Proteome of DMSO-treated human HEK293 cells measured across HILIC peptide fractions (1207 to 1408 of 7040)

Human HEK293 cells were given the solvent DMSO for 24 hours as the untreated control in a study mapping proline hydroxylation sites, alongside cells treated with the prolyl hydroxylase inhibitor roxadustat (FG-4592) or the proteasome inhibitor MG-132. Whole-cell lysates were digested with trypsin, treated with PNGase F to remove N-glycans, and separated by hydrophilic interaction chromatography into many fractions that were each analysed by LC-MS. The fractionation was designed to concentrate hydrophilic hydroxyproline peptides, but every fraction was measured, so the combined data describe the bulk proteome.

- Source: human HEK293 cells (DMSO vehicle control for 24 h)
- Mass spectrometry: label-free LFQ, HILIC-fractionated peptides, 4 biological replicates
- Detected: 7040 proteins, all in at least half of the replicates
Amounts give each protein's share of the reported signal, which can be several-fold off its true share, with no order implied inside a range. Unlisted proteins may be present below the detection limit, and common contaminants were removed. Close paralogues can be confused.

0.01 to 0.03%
ADK (Adenosine kinase) [P55263]; AK4 (Adenylate kinase 4, mitochondrial) [P27144]; ANXA4 (Annexin A4) [P09525]; AP1M1 (AP-1 complex subunit mu-1) [Q9BXS5]; AP3B1 (AP-3 complex subunit beta-1) [O00203]; AQR (RNA helicase aquarius) [O60306]; ARPC1B (Actin-related protein 2/3 complex subunit 1B) [O15143]; ARPC3 (Actin-related protein 2/3 complex subunit 3) [O15145]; ATP6V0D1 (V-type proton ATPase subunit d 1) [P61421]; ATXN10 (Ataxin-10) [Q9UBB4]; BMS1 (Ribosome biogenesis protein BMS1 homolog) [Q14692]; BPNT1 (3'(2'),5'-bisphosphate nucleotidase 1) [O95861]; BYSL (Bystin) [Q13895]; CA8 (Carbonic anhydrase-related protein) [P35219]; CADM1 (Cell adhesion molecule 1) [Q9BY67]; CAPNS1 (Calpain small subunit 1) [P04632]; CARS1 (Cysteine--tRNA ligase, cytoplasmic) [P49589]; CCDC47 (PAT complex subunit CCDC47) [Q96A33]; CELF1 (CUGBP Elav-like family member 1) [Q92879]; CFL2 (Cofilin-2) [Q9Y281]; CHERP (Calcium homeostasis endoplasmic reticulum protein) [Q8IWX8]; CISD2 (CDGSH iron-sulfur domain-containing protein 2) [Q8N5K1]; CLUH (Clustered mitochondria protein homolog) [O75153]; CMPK1 (UMP-CMP kinase) [P30085]; COASY (Bifunctional coenzyme A synthase) [Q13057].
COPE (Coatomer subunit epsilon) [O14579]; COPS2 (COP9 signalosome complex subunit 2) [P61201]; CPSF6 (Cleavage and polyadenylation specificity factor subunit 6) [Q16630]; CPVL (Probable serine carboxypeptidase CPVL) [Q9H3G5]; CRKL (Crk-like protein) [P46109]; CROCC (Rootletin) [Q5TZA2]; CSK (Tyrosine-protein kinase CSK) [P41240]; CSNK2B (Casein kinase II subunit beta) [P67870]; CSTF3 (Cleavage stimulation factor subunit 3) [Q12996]; CTBP2 (C-terminal-binding protein 2) [P56545]; CTNNBL1 (Beta-catenin-like protein 1) [Q8WYA6]; CYFIP1 (Cytoplasmic FMR1-interacting protein 1) [Q7L576]; CYP51A1 (Lanosterol 14-alpha demethylase) [Q16850]; DDI2 (Protein DDI1 homolog 2) [Q5TDH0]; DDX19A (ATP-dependent RNA helicase DDX19A) [Q9NUU7]; DDX20 (Probable ATP-dependent RNA helicase DDX20) [Q9UHI6]; DDX23 (Probable ATP-dependent RNA helicase DDX23) [Q9BUQ8]; DDX39A (ATP-dependent RNA helicase DDX39A) [O00148]; DDX50 (ATP-dependent RNA helicase DDX50) [Q9BQ39]; DHCR7 (7-dehydrocholesterol reductase) [Q9UBM7]; DHFR (Dihydrofolate reductase) [P00374]; DIAPH1 (Protein diaphanous homolog 1) [O60610]; DNAAF5 (Dynein axonemal assembly factor 5) [Q86Y56]; DNAJC9 (DnaJ homolog subfamily C member 9) [Q8WXX5]; DNTTIP2 (Deoxynucleotidyltransferase terminal-interacting protein 2) [Q5QJE6].
DPM1 (Dolichol-phosphate mannosyltransferase subunit 1) [O60762]; DPYSL5 (Dihydropyrimidinase-related protein 5) [Q9BPU6]; DTYMK (Thymidylate kinase) [P23919]; ECHDC1 (Ethylmalonyl-CoA decarboxylase) [Q9NTX5]; EFHD2 (EF-hand domain-containing protein D2) [Q96C19]; EIF2AK2 (Interferon-induced, double-stranded RNA-activated protein kinase) [P19525]; EIF2B1 (Translation initiation factor eIF2B subunit alpha) [Q14232]; EIF3J (Eukaryotic translation initiation factor 3 subunit J) [O75822]; EIF5 (Eukaryotic translation initiation factor 5) [P55010]; EMD (Emerin) [P50402]; ENY2 (Transcription and mRNA export factor ENY2) [Q9NPA8]; ERO1A (ERO1-like protein alpha) [Q96HE7]; FAF2 (FAS-associated factor 2) [Q96CS3]; FH (Fumarate hydratase, mitochondrial) [P07954]; FHL1 (Four and a half LIM domains protein 1) [Q13642]; FKBP10 (Peptidyl-prolyl cis-trans isomerase FKBP10) [Q96AY3]; FKBP8 (Peptidyl-prolyl cis-trans isomerase FKBP8) [Q14318]; FLNB (Filamin-B) [O75369]; FLOT1 (Flotillin-1) [O75955]; FTO (Alpha-ketoglutarate-dependent dioxygenase FTO) [Q9C0B1]; FTSJ3 (pre-rRNA 2'-O-ribose RNA methyltransferase FTSJ3) [Q8IY81]; GCC2 (GRIP and coiled-coil domain-containing protein 2) [Q8IWJ2]; GFPT1 (Glutamine--fructose-6-phosphate aminotransferase [isomerizing] 1) [Q06210]; GIGYF2 (GRB10-interacting GYF protein 2) [Q6Y7W6]; GNS (N-acetylglucosamine-6-sulfatase) [P15586].
H2BC26 (Histone H2B type 3-B) [Q8N257]; HBS1L (HBS1-like protein) [Q9Y450]; HIBADH (3-hydroxyisobutyrate dehydrogenase, mitochondrial) [P31937]; HTATSF1 (17S U2 SnRNP complex component HTATSF1) [O43719]; IPO9 (Importin-9) [Q96P70]; ISOC1 (Isochorismatase domain-containing protein 1) [Q96CN7]; ISYNA1 (Inositol-3-phosphate synthase 1) [Q9NPH2]; ITPA (Inosine triphosphate pyrophosphatase) [Q9BY32]; KPNA6 (Importin subunit alpha-7) [O60684]; LAMTOR3 (Ragulator complex protein LAMTOR3) [Q9UHA4]; LSM3 (U6 snRNA-associated Sm-like protein LSm3) [P62310]; LSM7 (U6 snRNA-associated Sm-like protein LSm7) [Q9UK45]; MAP4K4 (Mitogen-activated protein kinase kinase kinase kinase 4) [O95819]; MARK2 (Serine/threonine-protein kinase MARK2) [Q7KZI7]; MMS19 (MMS19 nucleotide excision repair protein homolog) [Q96T76]; MOGS (Mannosyl-oligosaccharide glucosidase) [Q13724]; MORF4L1 (Mortality factor 4-like protein 1) [Q9UBU8]; MRPL11 (Large ribosomal subunit protein uL11m) [Q9Y3B7]; MRPS18B (Small ribosomal subunit protein mS40) [Q9Y676]; MRPS22 (Small ribosomal subunit protein mS22) [P82650]; MRPS23 (Small ribosomal subunit protein mS23) [Q9Y3D9]; MRPS28 (Small ribosomal subunit protein bS1m) [Q9Y2Q9]; MRTO4 (mRNA turnover protein 4 homolog) [Q9UKD2]; MTAP (S-methyl-5'-thioadenosine phosphorylase) [Q13126]; MTHFD2 (Bifunctional methylenetetrahydrofolate dehydrogenase/cyclohydrolase, mitochondrial) [P13995].
MYH14 (Myosin-14) [Q7Z406]; NCAPD2 (Condensin complex subunit 1) [Q15021]; NCBP1 (Nuclear cap-binding protein subunit 1) [Q09161]; NCKAP1 (Nck-associated protein 1) [Q9Y2A7]; NCLN (BOS complex subunit NCLN) [Q969V3]; NDUFA10 (NADH dehydrogenase [ubiquinone] 1 alpha subcomplex subunit 10, mitochondrial) [O95299]; NDUFA13 (NADH dehydrogenase [ubiquinone] 1 alpha subcomplex subunit 13) [Q9P0J0]; NDUFV2 (NADH dehydrogenase [ubiquinone] flavoprotein 2, mitochondrial) [P19404]; NOL6 (Nucleolar protein 6) [Q9H6R4]; NUP133 (Nuclear pore complex protein Nup133) [Q8WUM0]; NUP153 (Nuclear pore complex protein Nup153) [P49790]; NUP214 (Nuclear pore complex protein Nup214) [P35658]; OGDH (2-oxoglutarate dehydrogenase complex component E1) [Q02218]; OPA1 (Dynamin-like GTPase OPA1, mitochondrial) [O60313]; PACSIN2 (Protein kinase C and casein kinase substrate in neurons protein 2) [Q9UNF0]; PBDC1 (Protein PBDC1) [Q9BVG4]; PDHX (Pyruvate dehydrogenase protein X component, mitochondrial) [O00330]; PELP1 (Proline-, glutamic acid- and leucine-rich protein 1) [Q8IZL8]; PES1 (Pescadillo homolog) [O00541]; PFDN5 (Prefoldin subunit 5) [Q99471]; PGM1 (Phosphoglucomutase-1) [P36871]; PHF5A (PHD finger-like domain-containing protein 5A) [Q7RTV0]; PHPT1 (14 kDa phosphohistidine phosphatase) [Q9NRX4]; PIK3CA (Phosphatidylinositol 4,5-bisphosphate 3-kinase catalytic subunit alpha isoform) [P42336]; PITRM1 (Presequence protease, mitochondrial) [Q5JRX3].
PLIN3 (Perilipin-3) [O60664]; POLDIP3 (Polymerase delta-interacting protein 3) [Q9BY77]; POLR2L (DNA-directed RNA polymerases I, II, and III subunit RPABC5) [P62875]; PPAN (Suppressor of SWI4 1 homolog) [Q9NQ55]; PPIH (Peptidyl-prolyl cis-trans isomerase H) [O43447]; PPM1H (Protein phosphatase 1H) [Q9ULR3]; PPP2CA (Serine/threonine-protein phosphatase 2A catalytic subunit alpha isoform) [P67775]; PQBP1 (Polyglutamine-binding protein 1) [O60828]; PRKAR2A (cAMP-dependent protein kinase type II-alpha regulatory subunit) [P13861]; PRP4K (Serine/threonine-protein kinase PRP4 homolog) [Q13523]; PRPSAP2 (Phosphoribosyl pyrophosphate synthase-associated protein 2) [O60256]; PSMB3 (Proteasome subunit beta type-3) [P49720]; PUS1 (Pseudouridylate synthase 1 homolog) [Q9Y606]; RAB14 (Ras-related protein Rab-14) [P61106]; RAB6A (Ras-related protein Rab-6A) [P20340]; RBM17 (Splicing factor 45) [Q96I25]; RBM25 (RNA-binding protein 25) [P49756]; RBM26 (RNA-binding protein 26) [Q5T8P6]; RBX1 (E3 ubiquitin-protein ligase RBX1) [P62877]; RDH13 (Retinol dehydrogenase 13) [Q8NBN7]; RDX (Radixin) [P35241]; REEP5 (Receptor expression-enhancing protein 5) [Q00765]; REXO2 (Oligoribonuclease, mitochondrial) [Q9Y3B8]; RFC4 (Replication factor C subunit 4) [P35249]; RNPEP (Aminopeptidase B) [Q9H4A4].
RRP1 (Ribosomal RNA processing protein 1 homolog A) [P56182]; SAP18 (Histone deacetylase complex subunit SAP18) [O00422]; SCD (Stearoyl-CoA desaturase) [O00767]; SEPHS1 (Selenide, water dikinase 1) [P49903]; SEPTIN9 (Septin-9) [Q9UHD8]; SFXN3 (Sideroflexin-3) [Q9BWM7]; SLC25A13 (Electrogenic aspartate/glutamate antiporter SLC25A13, mitochondrial) [Q9UJS0]; SMARCE1 (SWI/SNF-related matrix-associated actin-dependent regulator of chromatin subfamily E member 1) [Q969G3]; SMC2 (Structural maintenance of chromosomes protein 2) [O95347]; SNRPC (U1 small nuclear ribonucleoprotein C) [P09234]; SNW1 (SNW domain-containing protein 1) [Q13573]; SON (Protein SON) [P18583]; SORD (Sorbitol dehydrogenase) [Q00796]; SRSF5 (Serine/arginine-rich splicing factor 5) [Q13243]; SSR4 (Translocon-associated protein subunit delta) [P51571]; STAU1 (Double-stranded RNA-binding protein Staufen homolog 1) [O95793]; STK26 (Serine/threonine-protein kinase 26) [Q9P289]; SULT1A1 (Sulfotransferase 1A1) [P50225]; SUPT5H (Transcription elongation factor SPT5) [O00267]; SZRD1 (SUZ RNA-binding domain-containing) [Q7Z422]; TECR (Very-long-chain enoyl-CoA reductase) [Q9NZ01]; TFG (Protein TFG) [Q92734]; THOC2 (THO complex subunit 2) [Q8NI27]; TIMM9 (Mitochondrial import inner membrane translocase subunit Tim9) [Q9Y5J7]; TJP1 (Tight junction protein 1) [Q07157].
TK1 (Thymidine kinase, cytosolic) [P04183]; TOMM40 (Mitochondrial import receptor subunit TOM40 homolog) [O96008]; TOP2B (DNA topoisomerase 2-beta) [Q02880]; TOR1AIP1 (Torsin-1A-interacting protein 1) [Q5JTV8]; TPX2 (Targeting protein for Xklp2) [Q9ULW0]; TSR1 (Pre-rRNA-processing protein TSR1 homolog) [Q2NL82]; UAP1 (UDP-N-acetylhexosamine pyrophosphorylase) [Q16222]; UBE2O ((E3-independent) E2 ubiquitin-conjugating enzyme) [Q9C0C9]; UBE2V1 (Ubiquitin-conjugating enzyme E2 variant 1) [Q13404]; UBQLN1 (Ubiquilin-1) [Q9UMX0]; UGDH (UDP-glucose 6-dehydrogenase) [O60701]; UGGT1 (UDP-glucose:glycoprotein glucosyltransferase 1) [Q9NYU2]; UNC45A (Protein unc-45 homolog A) [Q9H3U1]; UPF1 (Regulator of nonsense transcripts 1) [Q92900]; UQCRQ (Cytochrome b-c1 complex subunit 8) [O14949]; UROD (Uroporphyrinogen decarboxylase) [P06132]; USP1 (Ubiquitin carboxyl-terminal hydrolase 1) [O94782]; USP10 (Ubiquitin carboxyl-terminal hydrolase 10) [Q14694]; UTP15 (U3 small nucleolar RNA-associated protein 15 homolog) [Q8TED0]; VAMP3 (Vesicle-associated membrane protein 3) [Q15836]; VPS28 (Vacuolar protein sorting-associated protein 28 homolog) [Q9UK41]; VRK1 (Serine/threonine-protein kinase VRK1) [Q99986]; VWA8 (von Willebrand factor A domain-containing protein 8) [A3KMH1]; WBP11 (WW domain-binding protein 11) [Q9Y2W2]; XPNPEP1 (Xaa-Pro aminopeptidase 1) [Q9NQW7].
ZPR1 (Zinc finger protein ZPR1) [O75312]; ZW10 (Centromere/kinetochore protein zw10 homolog) [O43264].